cGMP-inhibited 3',5'-cyclic phosphodiesterase 3B (PDE3B), Homo sapiens

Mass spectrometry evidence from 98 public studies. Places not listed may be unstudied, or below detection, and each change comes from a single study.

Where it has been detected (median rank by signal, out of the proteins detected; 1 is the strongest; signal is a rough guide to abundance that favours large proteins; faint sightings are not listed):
* semen [#270 of 720 (1 study)]
* NCI-H929 cells [#950 of 8500 (1 study)]
* adipocytes [#980 of 3700 (2 studies, 410 to 1600)]
* JJN-3 cells [#2000 of 8400 (1 study)]
* OPM-2 cells [#2000 of 8100 (1 study)]
* thoracic aorta [#2500 of 6800 (1 study)]
* LP-1 cells [#2900 of 8100 (1 study)]
* liver spheroids [#2500 of 5900 (1 study)]
* D283 Med cells [#3200 of 9600 (1 study)]
* SK-MEL-2 cells [#3200 of 8000 (1 study)]
* subcutaneous adipose tissue [#2500 of 4800 (2 studies, 2500 to 2600)]
* A431 cells [#3300 of 7900 (1 study)]
* CD4+ T cells [#3500 of 7700 (2 studies, 3000 to 4000)]
* MDA-MB-468 cells [#4200 of 11000 (1 study)]
* 451Lu cells [#2600 of 4000 (1 study)]
* THP-1 macrophages [#3500 of 7100 (1 study)]
* THP-1 cells [#3200 of 5900 (3 studies, 3000 to 3200)]
* THP-1 macrophages (Homo sapiens with Vaccinia virus) [#3500 of 7200 (1 study)]
* KCNR cells [#3900 of 8700 (1 study)]
* KBM-7 cells [#3700 of 7500 (1 study)]
* Mast97 cells [#4100 of 8700 (1 study)]
* Jurkat cells [#3800 of 7700 (3 studies, 3700 to 5400)]
* hepatocytes [#3200 of 5200 (2 studies)]
* MAST109 cells [#4200 of 8700 (1 study)]
* OV231 cells [#3800 of 7200 (1 study)]
* HEK293 cells [#3800 of 7200 (5 studies, 67 to 5300)]
* SK-MEL-28 cells [#4900 of 11000 (1 study)]
* iPSC-derived cardiomyocytes [#3700 of 6000 (1 study)]
* HAP1 cells [#4100 of 7100 (2 studies, 3500 to 4600)]
* HL-60 cells [#3700 of 5900 (1 study)]
* cultured adipocytes [#3900 of 6000 (1 study)]
* Huh7 cells (Homo sapiens with MERS coronavirus) [#4100 of 6900 (1 study)]
* CD8+ CAR-T cells [#4000 of 6400 (1 study)]
* SH-SY5Y cells [#4800 of 9000 (4 studies, 3500 to 6500)]
* LS180 cells [#5300 of 11000 (1 study)]
* microglia [#4300 of 7200 (1 study)]
* HCCLM3 cells [#3900 of 5800 (1 study)]
* MCF7 cells [#4500 of 7800 (1 study)]
* pancreatic islets [#4300 of 6900 (1 study)]
* liver [#4400 of 7000 (3 studies, 910 to 4900)]
* HT-29 cells [#4400 of 7100 (2 studies)]
* gastric cancer cell lines [#4500 of 7500 (1 study)]
* Huh7 cells (Homo sapiens with Severe acute respiratory syndrome coronavirus 2) [#4600 of 7600 (1 study)]
* Huh7 cells (Homo sapiens with SARS coronavirus) [#4300 of 6500 (1 study)]
* NCI-H2030 cells [#4700 of 7900 (1 study)]
* VL-17A cells [#4200 of 6100 (1 study)]
* HepG2 cells [#4900 of 7900 (8 studies, middle half 4200 to 5200)]
* MV4-11 cells [#4700 of 7400 (3 studies, 3700 to 5000)]
* Huh7 cells [#4900 of 7900 (6 studies, 3600 to 6100)]
* PANC-1 cells [#5100 of 8200 (2 studies, 4700 to 5500)]
* melanoma cells [#5100 of 7400 (1 study)]
* iPSC-derived macrophages [#5700 of 9100 (1 study)]
* induced pluripotent stem cells [#5700 of 8800 (2 studies, 4800 to 6500)]
* embryoid bodies [#6300 of 9500 (1 study)]
* 1321N1 cells [#6800 of 11000 (1 study)]
* HCT116 cells [#7200 of 11000 (1 study)]

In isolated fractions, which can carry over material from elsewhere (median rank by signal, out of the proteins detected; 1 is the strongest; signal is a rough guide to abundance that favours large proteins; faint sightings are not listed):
* HEK293T cells, REEP5-positive ER membrane vesicles [#240 of 3700 (1 study)]
* adipocytes, mitochondria [#280 of 2000 (1 study)]
* HEK293T cells, SEC61b-positive ER membrane vesicles [#390 of 1700 (1 study)]
* HEK293T cells, microsomes [#1800 of 6400 (1 study)]

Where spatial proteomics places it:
* endoplasmic reticulum [liver, HEK293 cells, THP-1 cells]
* nuclear outer membrane-endoplasmic reticulum membrane network [HEK293 cells]

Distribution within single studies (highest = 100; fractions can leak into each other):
* SK-BR-3 cells 100, LCC2 cells 73, MCF7 cells 59, HCC1569 cells 49, down to HCC1937 cells 22
* TALL-104 cells 100, KARPAS-45 cells 88, CCRF-CEM cells 87, MOLT-17 cells 75, down to 697 cells 15
* adipocytes 100, white adipose tissue 79, stromal vascular fraction 30
* A431 cells 100, MCF7 cells 97, K562 cells 96, SK-MEL-2 cells 90, down to Jurkat cells 61
* fractions of HEK293T cells: REEP5-positive ER membrane vesicles 100, microsomes 10, whole 3
* fractions of HEK293T cells: SEC61b-positive ER membrane vesicles 100, microsomes 21, whole 7

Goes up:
* TGS1 knockdown vs control shRNA — human acute myeloid leukaemia cells — quantified only in TGS1 knockdown (n=3)
* EBV infection (4 days) vs uninfected — primary B cells isolated from human peripheral blood and cultured — 1.5-fold (n=3)
* EBV infection (7 days) vs uninfected — primary B cells isolated from human peripheral blood and cultured — 1.8-fold (n=3)
* EBV infection (14 days) vs uninfected — primary B cells isolated from human peripheral blood and cultured — 2.3-fold (n=3)
* EBV infection (28 days) vs uninfected — primary B cells isolated from human peripheral blood and cultured — 1.8-fold (n=3)
* 50 µM mitragynine (24 h) vs DMSO vehicle — human HT-29 colorectal adenocarcinoma cells — 1.6-fold (n=5)
* day 11 of differentiation vs day 0 iPSCs — human Ff-I01 iPSCs differentiated into hepatocyte-like cells in 2D culture — 2.3-fold (n=3)
* day 13 of differentiation vs day 0 iPSCs — human Ff-I01 iPSCs differentiated into hepatocyte-like cells in 2D culture — 4.3-fold (n=3)
* day 17 of differentiation vs day 0 iPSCs — human Ff-I01 iPSCs differentiated into hepatocyte-like cells in 2D culture — 6.4-fold (n=2)
* day 21 of differentiation vs day 0 iPSCs — human Ff-I01 iPSCs differentiated into hepatocyte-like cells in 2D culture — 4.4-fold (n=3)
* rosiglitazone vs DMSO (4 days) — in vitro differentiated human SGBS adipocytes — 1.9-fold (n=4)
* 10 µM TBBPS vs DMSO (4 days) — in vitro differentiated human SGBS adipocytes — 1.7-fold (n=4)
* rosiglitazone vs DMSO (8 days) — in vitro differentiated human SGBS adipocytes — 2.1-fold (n=3)
* 10 µM TBBPS vs DMSO (8 days) — in vitro differentiated human SGBS adipocytes — 1.7-fold (n=4)

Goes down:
* triple-negative breast tumor vs matched adjacent non-tumor tissue — surgically resected breast tissue from patients with triple-negative breast cancer — 3.3-fold (n=9)
* TGFB1 (10 ng/mL, 48 h) vs untreated — human HCCLM3 hepatocellular carcinoma cells — 2-fold (n=3)
* COX6B1 knockout vs wild type — human HEK293 cells — 1.6-fold (n=3)
* SDHA knockout vs control — human HEK293 cells — 1.8-fold (n=3)
* hypoxia (1% O2, 1 week) vs normoxia (21% O2) — human HEK293 wild-type cells — 1.7-fold (n=3)
* chronic heat stress 39 °C for 1 day vs 37 °C, Hsp90α knockout — human HEK293T cells — 1.6-fold (n=3)
* chronic heat stress 39 °C for 4 days vs 37 °C, Hsp90α knockout — human HEK293T cells — 2.1-fold (n=3)
* chronic heat stress 39 °C for 1 day vs 37 °C, Hsp90β knockout — human HEK293T cells — 1.8-fold (n=3)
* 10 mM FAC with copper vs untreated — human Huh7 hepatoma cells — 1.5-fold (n=4)
* Zika virus infection vs mock, in empty-vector control cells — human Huh7.5 hepatoma cells transduced with lentivirus — 2.6-fold (n=4)
* dengue virus 2 infection vs mock, in empty-vector control cells — human Huh7.5 hepatoma cells transduced with lentivirus — 6.8-fold (n=5)
* induced hepatocytes vs iPSCs, both control — induced hepatocytes differentiated from human iPSCs in culture vs human induced pluripotent stem cells — 2-fold (n=5)
* day 7 of neuronal differentiation vs undifferentiated iPSCs — human KOLF2.1J iPSCs differentiated into neurons in culture — 1.7-fold (n=5)
* day 10 of neuronal differentiation vs undifferentiated iPSCs — human KOLF2.1J iPSCs differentiated into neurons in culture — 3-fold (n=5)
* day 14 of neuronal differentiation vs undifferentiated iPSCs — human KOLF2.1J iPSCs differentiated into neurons in culture — 4.4-fold (n=5)
* day 21 of neuronal differentiation vs undifferentiated iPSCs — human KOLF2.1J iPSCs differentiated into neurons in culture — 3-fold (n=5)
* day 28 of neuronal differentiation vs undifferentiated iPSCs — human KOLF2.1J iPSCs differentiated into neurons in culture — quantified only in day 0 (n=5)
* CTL019 CAR-T cells (3 days) vs no CAR-T cells, non-targeting control — human JeKo-1 mantle cell lymphoma cells with CRISPR activation — 2.5-fold (n=3)
* 10 µM TBBPA vs DMSO (8 days) — in vitro differentiated human SGBS adipocytes — 1.9-fold (n=4)

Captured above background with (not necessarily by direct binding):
* Kir2.1 Δ314-315 mutant BioID vs transmembrane control BioID — BirA*-FLAG bait BioID streptavidin pull-downs from human Flp-In T-REx 293 cells — 5-fold (n=3)
* FLAG-USP19 pull-down vs FLAG-MXRA8 pull-down — anti-FLAG pull-downs from human HEK293T cells — 2.8-fold (n=4)
* ZDHHC20(Y181G) vs wild-type ZDHHC20, both labelled with 18-Bz probe — probe-labelled, click-enriched proteins from human PANC-1 cells overexpressing ZDHHC20 — quantified only in Y181G mutant (n=4)
* APEX2-ULK1-K46I vs APEX2 alone, both tethered to mitochondria — APEX2 proximity-labelling streptavidin pull-downs from human U2OS Flp-In T-REx cells expressing mitochondria-anchored FRB-FIS1 — 4.4-fold (n=3)

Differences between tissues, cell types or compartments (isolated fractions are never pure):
* primary adipocytes vs stromal vascular fraction — Homo sapiens — 3.2-fold higher (n=7)
* membrane/organelle fraction vs cytosol, resting cells — Homo sapiens CD4+ T cells — 5.3-fold higher (n=3)
* microsomes vs cell lysate — human HEK293T cells expressing cleavable epitope-tagged REEP5 — 2.9-fold higher (n=3)
* microsomes vs cell lysate — human HEK293T cells expressing cleavable epitope-tagged SEC61b — 2.6-fold higher (n=3)
* hepatic stellate cells vs hepatocytes — Homo sapiens — quantified only in Hepatocytes (n=3)
* liver sinusoidal endothelial cells vs hepatocytes — Homo sapiens — quantified only in Hepatocytes (n=3)
* whole adipose tissue vs stromal vascular fraction — Homo sapiens — 2.4-fold higher (n=7)

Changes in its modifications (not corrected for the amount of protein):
* S279 phosphorylation (Q13370): copanlisib (24 h) vs vehicle control (24 h) — human pancreatic ductal adenocarcinoma cells — 2.1-fold lower (n=3)
* S279 phosphorylation (Q13370): copanlisib plus subasumstat (24 h) vs vehicle control (24 h) — human pancreatic ductal adenocarcinoma cells — 1.9-fold lower (n=3)
* S280 phosphorylation (Q13370): 30 min anti-IgM stimulation vs unstimulated, both with DMSO solvent — human BL-2 Burkitt lymphoma cells — 2.3-fold higher (n=2)
* S280 phosphorylation (Q13370): vvDD-IL2 vaccinia virus infection vs mock — human PANC-1 pancreatic carcinoma cells — 1.6-fold higher (n=4)
* S295 phosphorylation (Q13370): 10% serum (10 min) vs untreated — human ML-1 cells — 3.7-fold lower (n=4)
* S296 phosphorylation (Q13370): 10% serum (10 min) vs untreated — human ML-1 cells — 8.8-fold higher (n=4)
* S318 phosphorylation (Q13370): vvDD-IL2 vaccinia virus infection vs mock — human PANC-1 pancreatic carcinoma cells — 1.7-fold lower (n=4)
* S495 phosphorylation (Q13370): glucagon vs vehicle — human hepatocellular carcinoma cells, phosphopeptide-enriched — quantified only in glucagon (n=4)
* S495 phosphorylation (Q13370): 10% serum (10 min) vs untreated — human MIA PaCa-2 cells — 2.4-fold higher (n=4)
* S495 phosphorylation (Q13370): 10% serum (10 min) vs untreated — human ML-1 cells — 3.3-fold higher (n=4)
* S495 phosphorylation (Q13370): cisplatin for 24 h vs untreated, V5 control cells — human OVCAR5 ovarian cancer cells — 2-fold lower (n=4)
* S495 phosphorylation (Q13370): cisplatin for 24 h vs untreated, V5-CT45 cells — human OVCAR5 ovarian cancer cells — 2.3-fold lower (n=4)
* S554 phosphorylation (Q13370): 30 min anti-IgM stimulation vs unstimulated, both with DMSO solvent — human BL-2 Burkitt lymphoma cells — 1.7-fold higher (n=2)
* S981 phosphorylation (Q13370): cisplatin for 24 h vs untreated, V5-CT45 cells — human OVCAR5 ovarian cancer cells — 1.6-fold higher (n=4)
* T619 and/or T625 phosphorylation (Q13370): SCF (8 min) vs untreated — human skin-derived mast cells cultured from skin — 12-fold lower (n=3)